**FAP191 (Flagellar Associated Protein191___(1 of 4) K03809 - NAD(P)H dehydrogenase (quinone) (wrbA)), Chlamydomonas reinhardtii [CHLRE_10g456000v5]**

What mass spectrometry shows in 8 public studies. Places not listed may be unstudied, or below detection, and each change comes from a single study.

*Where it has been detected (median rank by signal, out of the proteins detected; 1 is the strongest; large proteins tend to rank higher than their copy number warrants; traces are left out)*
  cultured cells; rank 900 of 2400 (6 studies, 750 to 1100)

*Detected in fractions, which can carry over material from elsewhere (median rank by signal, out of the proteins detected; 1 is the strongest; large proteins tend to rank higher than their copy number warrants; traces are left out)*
  cilia; rank 100 of 940 (1 study)
  flagella, membrane and matrix; rank 94 of 560 (1 study)
  cultured cells, extracellular vesicles; rank 260 of 1400 (1 study)

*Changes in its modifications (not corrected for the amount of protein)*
  S252 phosphorylation (CHLRE_10g456000v5): high light for 24 h vs normal light, in Chlamydomonas reinhardtii cells grown photoautotrophically in TP medium (strains CC-124, CC-125 and CC-4375 IFT46::YFP): 2.8-fold lower (n=12)